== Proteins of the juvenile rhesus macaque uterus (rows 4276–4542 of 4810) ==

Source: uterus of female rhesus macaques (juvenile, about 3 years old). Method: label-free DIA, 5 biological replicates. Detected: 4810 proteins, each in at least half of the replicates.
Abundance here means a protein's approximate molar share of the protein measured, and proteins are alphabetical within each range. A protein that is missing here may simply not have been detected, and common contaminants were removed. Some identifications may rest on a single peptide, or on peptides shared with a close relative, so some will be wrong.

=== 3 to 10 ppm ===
gene or accession,accession,name
A0A1D5QNV5,A0A1D5QNV5,
A0A1D5RB05,A0A1D5RB05,
A0A1D5RFB4,A0A1D5RFB4,
AKT2,F6QE96,non-specific serine/threonine protein kinase
C4BPB,F6XIH5,Complement component 4 binding protein beta
CIC,A0A1D5R6C9,Protein capicua homolog
COX16,A0A1D5R1G0,"Cytochrome c oxidase assembly protein COX16 homolog, mitochondrial"
CTCF,G7NQ61,Transcriptional repressor CTCF
EGK_08216,G7NIT7,Zinc phosphodiesterase ELAC protein 2
F7G7E9,F7G7E9,
FAM8A1,F6V9F3,Family with sequence similarity 8 member A1
IKBKG,F7GMH1,NF-kappa-B essential modulator
KDM3B,I0FSK5,Lysine-specific demethylase
KIF2A,A0A1D5QCA7,Kinesin-like protein
LOC106993071,F7G0V7,Ig-like domain-containing protein
NEDD1,F6TTW3,Protein NEDD1
NEIL2,F6QQ86,Endonuclease 8-like 2
NT5C3B,H9EV66,5'-nucleotidase
SRPRA,F6ZRH2,Signal recognition particle receptor subunit alpha
TATDN1,F6SCF5,Deoxyribonuclease TATDN1
VNN1,F6WUX9,Pantetheinase
ZFP36L1,G7MYI0,mRNA decay activator protein ZFP36

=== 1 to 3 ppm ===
gene or accession,accession,protein name
A0A0H4LJI9,A0A0H4LJI9,Immunglobulin light chain variable region
A0A1D5Q0I1,A0A1D5Q0I1,
A0A1D5Q3F5,A0A1D5Q3F5,
A0A1D5Q6A8,A0A1D5Q6A8,
A0A1D5Q8S7,A0A1D5Q8S7,
A0A1D5QCL9,A0A1D5QCL9,
A0A1D5QDJ3,A0A1D5QDJ3,
A0A1D5QEQ1,A0A1D5QEQ1,
A0A1D5QG13,A0A1D5QG13,
A0A1D5QKY0,A0A1D5QKY0,
A0A1D5QN10,A0A1D5QN10,
A0A1D5QPV3,A0A1D5QPV3,
A0A1D5QPX1,A0A1D5QPX1,
A0A1D5QQ96,A0A1D5QQ96,
A0A1D5QQI5,A0A1D5QQI5,
A0A1D5QRF2,A0A1D5QRF2,
A0A1D5QTJ2,A0A1D5QTJ2,
A0A1D5QVT5,A0A1D5QVT5,
A0A1D5QWD2,A0A1D5QWD2,
A0A1D5QY74,A0A1D5QY74,
A0A1D5QZ11,A0A1D5QZ11,
A0A1D5R074,A0A1D5R074,
A0A1D5R143,A0A1D5R143,
A0A1D5R2V6,A0A1D5R2V6,
A0A1D5R4P5,A0A1D5R4P5,
A0A1D5R4Z3,A0A1D5R4Z3,
A0A1D5R5X6,A0A1D5R5X6,
A0A1D5R6T2,A0A1D5R6T2,
A0A1D5R7H0,A0A1D5R7H0,
A0A1D5R8T9,A0A1D5R8T9,
A0A1D5R9R3,A0A1D5R9R3,
A0A1D5RBF7,A0A1D5RBF7,
A0A1D5RE53,A0A1D5RE53,
A0A1D5RJM4,A0A1D5RJM4,
A0A1D5RK01,A0A1D5RK01,
A0A1D5RK18,A0A1D5RK18,
A0A1D5RKQ4,A0A1D5RKQ4,
A0A1D5RKV8,A0A1D5RKV8,
A0A1D5RL85,A0A1D5RL85,
AAAS,F7HT73,Aladin
ABCB4,F7GTL2,ATP binding cassette subfamily B member 4
ACP6,F6PJQ1,Lysophosphatidic acid phosphatase type 6
ACSL4,F6Z9U8,long-chain-fatty-acid--CoA ligase
ADORA2A,A0A1D5Q2S7,Cytospin-A
AGPS,F6TGL3,Alkylglycerone-phosphate synthase
AHCTF1,F7FYF6,AT-hook containing transcription factor 1
AKT3,F6R8M1,non-specific serine/threonine protein kinase
AMPD3,A0A1D5Q0J6,AMP deaminase
AMT,A0A1D5QX71,Aminomethyltransferase
ANO10,F6SHV4,Anoctamin
ANTXR2,I2CUV0,Anthrax toxin receptor
ARHGEF10,A0A1D5QDV6,Rho guanine nucleotide exchange factor 10
ASPSCR1,F7FT08,"ASPSCR1 tether for SLC2A4, UBX domain containing"
BICD2,F6QN54,BICD cargo adaptor 2
BOP1,F7GBS7,Ribosome biogenesis protein BOP1
C7orf28B,H9FVN6,Vacuolar fusion protein CCZ1 homolog-like
CADM4,F6Q7Q5,Cell adhesion molecule 4
CCDC43,F6TL42,Coiled-coil domain-containing protein 43
CDK6,F7E5V8,cyclin-dependent kinase
CHDH,F6SIV5,Choline dehydrogenase
CLIP2,A0A1D5QUC1,CAP-Gly domain containing linker protein 2
CLSTN1,F7HLC4,Beta-catenin-interacting protein 1
CPSF4,F7BI49,Cleavage and polyadenylation specificity factor subunit 4
CUX1,A0A1D5QJM6,Homeobox protein cut-like
CXXC1,A0A1D5Q5P3,CXXC-type zinc finger protein 1
CYB5R2,F7ARF7,NADH-cytochrome b5 reductase
DAPK3,A0A1D5QUH7,non-specific serine/threonine protein kinase
DDHD2,G7MZ47,DDHD domain containing 2
DHX16,Q5TM65,Pre-mRNA-splicing factor ATP-dependent RNA helicase DHX16
DLG3,F6SE42,Discs large MAGUK scaffold protein 3
DMXL1,F7ACD2,DmX-like protein 1
DNAJC2,G7MM22,DnaJ homolog subfamily C member 2
DPP7,H9EXB4,Dipeptidyl peptidase 2
DPYD,A0A1D5QCM1,Dihydropyrimidine dehydrogenase [NADP(+)]
drb1,A4Q986,MHC class II antigen
EFNB1,F7H0J3,Ephrin-B1
EGK_00335,G7MHE3,Kinesin-like protein KIF17
EGK_02467,G7N4Z5,Ubiquinol-cytochrome c chaperone domain-containing protein
EGK_04325,G7N698,RILP-like protein 1
EGK_04800,G7N8X7,E3 ubiquitin-protein ligase RNF25
EGK_05656,G7NAV8,Sulfotransferase
EGK_05658,F7HRP5,LIM and senescent cell antigen-like-containing domain protein
EGK_06710,G7NEE6,PHD-type domain-containing protein
EGK_08266,G7NJ26,RNA demethylase ALKBH5
EGK_09552,G7NKE5,Myomesin-1
EGK_12346,G7NQS5,Intraflagellar transport protein 140 homolog
EGK_13124,G7NQA0,Mitochondrial inner membrane m-AAA protease component paraplegin
EGK_19960,G7N0V6,Pyridine nucleotide-disulfide oxidoreductase domain-containing protein 2
EGK_20188,G7N1F0,Dihydropyrimidinase-related protein 4
EHBP1,F6VU81,EH domain binding protein 1
EHBP1L1,A0A1D5QIH8,EH domain binding protein 1 like 1
ELF2,F7ATZ3,E74 like ETS transcription factor 2
ERLEC1,F6ZY27,Endoplasmic reticulum lectin
EXOG,F6ZPL3,"Nuclease EXOG, mitochondrial"
EXOSC7,F6T0A2,Exosome component 7
EXT2,A0A1D5Q944,1-aminocyclopropane-1-carboxylate synthase-like protein 1
F6QCX2,F6QCX2,
F6RVB4,F6RVB4,
F6U181,F6U181,
F6VDM0,F6VDM0,
F6VUI0,F6VUI0,
F6WCD0,F6WCD0,
F6YUM0,F6YUM0,
F7A2P7,F7A2P7,40-kDa huntingtin-associated protein
F7A496,F7A496,
F7AA05,F7AA05,
F7B5X0,F7B5X0,
F7BLV9,F7BLV9,
F7DB05,F7DB05,
F7EX02,F7EX02,
F7F708,F7F708,
F7GAS4,F7GAS4,
F7HEK8,F7HEK8,
F7HEY9,F7HEY9,
F7HIJ0,F7HIJ0,
F7HTD7,F7HTD7,
FAM114A2,H9EVR8,Protein FAM114A2
FAM234A,I0FGW2,Protein FAM234A
FBXW2,F7GQL1,F-box/WD repeat-containing protein 2
FHIT,F6TCB7,Bis(5'-adenosyl)-triphosphatase
FRMD8,A0A1D5QDW9,FERM domain-containing protein 8
GAB1,F6Q209,GRB2 associated binding protein 1
GANC,H9EVN5,"Glucosidase alpha, neutral C"
GID8,F6U494,GID complex subunit 8 homolog
GPALPP1,F6TXN0,GPALPP motifs-containing protein 1
HARS2,A0A1D5R5C8,histidine--tRNA ligase
HDAC5,F7GZK7,Histone deacetylase
HEATR3,F7G6J0,HEAT repeat-containing protein 3
HMG20A,G7MYE9,High mobility group protein 20A
HTT,F6VQZ3,Huntingtin
I0FV76,I0FV76,
IGSF21,F7FP76,Immunoglobulin superfamily member 21
INTS10,A0A1D5QK82,Integrator complex subunit 10
INTS8,F7GDY8,Integrator complex subunit 8
ISG15,A0A1D5QQL5,Ubiquitin-like protein ISG15
ITGB3,F7FG54,Integrin beta
KDM1B,F6PQR0,"[histone-H3]-N(6),N(6)-dimethyl-L-lysine(4) FAD-dependent demethylase"
LAMTOR5,F6V595,Ragulator complex protein LAMTOR5
LOC712324,A0A1D5QNJ5,COMM domain containing 4
LRRC8A,F7E1A8,Volume-regulated anion channel subunit LRRC8A
MAD1L1,F7HGW4,Mitotic spindle assembly checkpoint protein MAD1
MAIP1,G7N8L6,Matrix AAA peptidase interacting protein 1
MAP2K4,A0A1D5QAU9,Dual specificity mitogen-activated protein kinase kinase 4
MAPK8IP3,A0A1D5Q1Y8,C-Jun-amino-terminal kinase-interacting protein 3
MCAT,F6SUC4,"Malonyl-CoA-acyl carrier protein transacylase, mitochondrial"
MDN1,A0A1D5RFT0,Midasin
MED4,A0A1D5QCL7,Mediator of RNA polymerase II transcription subunit 4
MIPEP,A0A1D5R1X3,Mitochondrial intermediate peptidase
MLYCD,H9FS32,"Malonyl-CoA decarboxylase, mitochondrial"
MON2,A0A1D5Q9D6,Protein MON2 homolog
MPHOSPH8,H9FW53,M-phase phosphoprotein 8
MRPS22,A0A1D5QV35,Mitochondrial ribosomal protein S22
MRPS27,A0A1D5R0Z4,Small ribosomal subunit protein mS27
MRPS35,F7DXV5,"28S ribosomal protein S35, mitochondrial isoform 1"
MRRF,F6S9D7,"Ribosome-recycling factor, mitochondrial"
NAA20,G7N327,N-alpha-acetyltransferase 20
NCOA5,F7FXV9,Nuclear receptor coactivator 5
NF1,A0A1D5QDG6,Neurofibromin
NIPBL,F6XIX1,Nipped-B protein
NKIRAS2,F7BYD9,NF-kappa-B inhibitor-interacting Ras-like protein 2
NOC2L,F7ANR7,NOC2 like nucleolar associated transcriptional repressor
NOP2,A0A1D5Q3S2,Nucleolar protein 1
NOVA2,F6ZD34,NOVA alternative splicing regulator 2
NTHL1,F7H204,Endonuclease III-like protein 1
NUB1,F7H5E5,NEDD8 ultimate buster 1
NUP85,A0A1D5RC65,Nuclear pore complex protein Nup85
OAS3,A0A1D5Q3B6,2'-5'-oligoadenylate synthase 3
OGFOD3,F6QPC2,2-oxoglutarate and iron-dependent oxygenase domain-containing protein 3
OSBPL10,F6UA30,Oxysterol-binding protein
P3H3,F7G1R1,procollagen-proline 3-dioxygenase
P4HA2,H9ZEY7,procollagen-proline 4-dioxygenase
PAPLN,F6WT50,Papilin
PARD3,F7HHT6,Partitioning defective 3 homolog
PARN,A0A1D5RIF1,Poly(A)-specific ribonuclease PARN
PARP3,F6ZFV9,Poly [ADP-ribose] polymerase
PARP4,I0FPD7,Poly [ADP-ribose] polymerase
PGAP1,H9EWD8,GPI inositol-deacylase
PIGS,F6V7D0,Phosphatidylinositol glycan anchor biosynthesis class S
PKNOX1,F7FIV4,PBX/knotted 1 homeobox 1
PKP4,F6PTU9,Plakophilin 4
PLEKHF2,F7ASZ1,Pleckstrin homology domain-containing family F member 2
PLPP1,F7GWM4,Phospholipid phosphatase 1
POFUT2,F7G8X6,GDP-fucose protein O-fucosyltransferase 2
PPBP,F6SCP6,C-X-C motif chemokine
PRKAB2,A0A1D5QWE9,5'-AMP-activated protein kinase subunit beta-2
PROS1,F6WG91,Vitamin K-dependent protein S
PSAT1,F7H2J8,Phosphoserine aminotransferase
PSMG3,F7H394,Proteasome assembly chaperone 3
PTEN,F6VBA7,"Phosphatidylinositol 3,4,5-trisphosphate 3-phosphatase and dual-specificity protein phosphatase PTEN"
PTPRC,A0A1D5Q7H1,Receptor-type tyrosine-protein phosphatase C
PTPRS,F7HG94,Receptor-type tyrosine-protein phosphatase S
QRICH1,H9FW80,Glutamine rich 1
QTRT2,A0A1D5QKF6,Queuine tRNA-ribosyltransferase accessory subunit 2
RAB11FIP2,F7DNB3,Rab11 family-interacting protein 2
RAB11FIP5,H9FSR0,Rab11 family-interacting protein 5
RABGGTA,F7FK93,Geranylgeranyl transferase type-2 subunit alpha
RAP2A,F7GCR4,Ras-related protein Rap-2
RASA1,A0A1D5QSU8,Ras GTPase-activating protein 1
RBM15B,F6ZSK0,Putative RNA-binding protein 15B
RELCH,F6WEJ9,RAB11-binding protein RELCH
RETSAT,F6R9J4,"All-trans-retinol 13,14-reductase"
RIPOR1,A0A1D5QNY0,Rho family-interacting cell polarization regulator 1
RTN4IP1,G7MQ06,"NAD(P)H oxidoreductase RTN4IP1, mitochondrial"
RXRA,A0A1D5QGJ9,Retinoic acid receptor RXR
SCAI,A0A1D5Q8V0,Protein SCAI
SCARF2,F7HGC9,Kelch-like protein 22
SCG2,A0A1D5QSE0,Secretogranin-2
SERPINE2,F7HSW0,Glia-derived nexin
SKIC3,F7DAC0,Superkiller complex protein 3
SLC29A1,F7GST2,Heat shock protein 90 alpha family class B member 1
SLC2A5,A0A1D5QWB5,"Solute carrier family 2, facilitated glucose transporter member 5"
SNUPN,F6SEX2,Snurportin-1
STARD5,F7BSW5,StAR related lipid transfer domain containing 5
STAT2,F6R1P6,Signal transducer and activator of transcription
TAOK1,F7CMT6,non-specific serine/threonine protein kinase
TBC1D1,A0A1D5Q1Q0,TBC1 domain family member 1
TCN2,F7G1U8,Transcobalamin-2
TFIP11,A1XD94,Tuftelin-interacting protein 11
TM7SF2,G7NCG0,Delta(14)-sterol reductase TM7SF2
TMEM55B,F6T137,"Phosphatidylinositol-4,5-bisphosphate 4-phosphatase"
TMTC3,F6VRM2,Protein O-mannosyl-transferase TMTC3
TOR1B,F7GVH5,Torsin family 1 member B
TRAM1,F7GCV4,Translocating chain-associated membrane protein
TRIM56,G7MNW5,E3 ubiquitin-protein ligase TRIM56
TRIO,F6SBV8,non-specific serine/threonine protein kinase
TSPAN14,F6R461,Tetraspanin
TTC27,F7HF56,Tetratricopeptide repeat protein 27
TWSG1,F7G4Z4,Twisted gastrulation BMP signaling modulator 1
UBE3C,F7HH21,Ubiquitin-protein ligase E3C
UBR3,F7GM61,E3 ubiquitin-protein ligase
UBXN4,F6V7D5,UBX domain-containing protein 4
UCKL1,F6Q8Q4,Uridine-cytidine kinase
USE1,F6PM29,Vesicle transport protein USE1
VPS35L,A0A1D5QJC8,VPS35 endosomal protein-sorting factor-like
VPS51,A0A1D5R4J3,Vacuolar protein sorting-associated protein 51 homolog
VPS52,F7H853,Vacuolar protein sorting-associated protein 52 homolog
VRK1,F7F549,Serine/threonine-protein kinase VRK1
WDR12,G7N8P8,Ribosome biogenesis protein WDR12
WDR48,F6TZN2,WD repeat-containing protein 48
WLS,F6W7D4,Wnt ligand secretion mediator
XRN1,F6WU61,5'-3' exoribonuclease 1
YTHDC1,A0A1D5QQM9,YTH domain-containing family protein
ZBED1,H9EXT5,Polyprenol dehydrogenase
ZC3HAV1L,F7HRZ4,"Zinc finger CCCH-type containing, antiviral 1 like"
ZNF384,A0A1D5Q2A7,Zinc finger protein 384